Venom proteome of the Egyptian cobra (Naja haje)

Whole venom pooled from several Egyptian cobras was digested with LysC and trypsin and analysed by label-free LC-MS/MS. The Egyptian cobra belongs to the Uraeus subgenus and its bites are mainly neurotoxic. Protein names come from a database spanning all snakes and often denote homologues from related species.

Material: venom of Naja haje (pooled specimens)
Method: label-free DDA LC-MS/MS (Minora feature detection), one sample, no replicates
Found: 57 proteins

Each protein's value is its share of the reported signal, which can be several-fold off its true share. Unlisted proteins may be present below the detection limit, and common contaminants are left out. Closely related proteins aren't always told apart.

P25675 (Short neurotoxin 2): 370000 ppm; P01389 (Long neurotoxin 1): 180000 ppm; P25674 (Long neurotoxin 1): 140000 ppm; P01456 (Cytotoxin 1): 70000 ppm; P01457 (Cytotoxin 5): 61000 ppm; P01390 (Long neurotoxin 1): 58000 ppm; P01462 (Cytotoxin 2): 30000 ppm; P01421 (Short neurotoxin 4): 21000 ppm; P68418 (Short neurotoxin 1): 15000 ppm; P62394 (Cytotoxin 11): 8400 ppm; P01400 (Weak toxin S4C11): 8100 ppm; P25678 (Weak toxin CM-2a): 6500 ppm; P0DQQ2 (Long neurotoxin Tx-NM3-1): 5900 ppm; P00986 (Kunitz-type serine protease inhibitor 2): 4400 ppm; Q9PVK7 (Zinc metalloproteinase-disintegrin-like cobrin): 3500 ppm; P0DL15 (Cysteine-rich venom protein annuliferin-b): 2100 ppm; P61899 (Venom nerve growth factor): 1800 ppm; P01415 (Weak toxin CM-2): 1700 ppm; A0A8C6Y1Y2 (ShKT domain-containing protein): 1500 ppm; Q91132 (Cobra venom factor): 1300 ppm.
Q7T1K6 (Cysteine-rich venom protein natrin-1): 1200 ppm; P01461 (Cytotoxin 4): 940 ppm; A0A8C6XIZ9 (Uncharacterized protein): 800 ppm; Q5YF89 (Venom nerve growth factor 2): 760 ppm; Q9W717 (Neurotoxin-like protein NTL2): 600 ppm; P01455 (Cytotoxin 1): 550 ppm; A0A8C6V9N4 (L-amino-acid oxidase): 450 ppm; TNFRSF11B (TNF receptor superfamily member 11b): 320 ppm; A0A2I4HXH5 (Snake venom 5'-nucleotidase): 250 ppm; A0A2D0TC04 (Venom phosphodiesterase): 220 ppm; P01401 (Weak toxin CM-11): 170 ppm; A0A8C6X9A7 (Endonuclease domain-containing 1 protein): 160 ppm; Q10749 (Snake venom metalloproteinase-disintegrin-like mocarhagin): 150 ppm; A0A8C6XFM5 (Uncharacterized protein): 140 ppm; P0DUG4 (Phospholipase A2 TI-Nh): 130 ppm; A0A8C7E3T9 (SCP domain-containing protein): 120 ppm; A0A8C7E4H5 (Complement C3): 100 ppm; P29181 (Weak neurotoxin 7): 84 ppm; P01399 (Weak toxin CM-13b): 59 ppm; A0A8C6XYH4 (Glutathione peroxidase): 58 ppm.
D3TTC1 (Zinc metalloproteinase-disintegrin-like kaouthiagin-like): 56 ppm; A0A8C7E0P1 (phospholipase A2): 55 ppm; A0A8C7DXB0 (Complement C3): 47 ppm; Q9YGJ6 (Alpha-neurotoxin NTX-1): 46 ppm; A0A8C6XEK1 (Complement C3): 38 ppm; A0A8C7DVT3 (5'-nucleotidase): 35 ppm; ACHE (Acetylcholinesterase (Cartwright blood group)): 31 ppm; A0A8C6YFU2 (C-type lectin domain-containing protein): 28 ppm; D5LMJ3 (Zinc metalloproteinase-disintegrin-like atrase-A): 28 ppm; A0A8C7E4F1 (Uncharacterized protein): 23 ppm; C3 (Complement C3): 19 ppm; VEGFA (Vascular endothelial growth factor A): 12 ppm; P01442 (Cytotoxin 2): 7.8 ppm; IGF1 (Insulin like growth factor 1): 7.7 ppm; P0DL16 (Cysteine-rich venom protein mossambin): 4.7 ppm; PKM (Pyruvate kinase M1/2): 0.89 ppm; A0A8C6X343 (UPAR/Ly6 domain-containing protein): 0.74 ppm.

Unlike most cobra venoms in this study, the top of this list is held by postsynaptic alpha-neurotoxins: a short neurotoxin 2 homologue leads, followed by two long neurotoxins, with cytotoxins ranking below them. This neurotoxin-rich composition is consistent with the paralysis seen after bites by this species.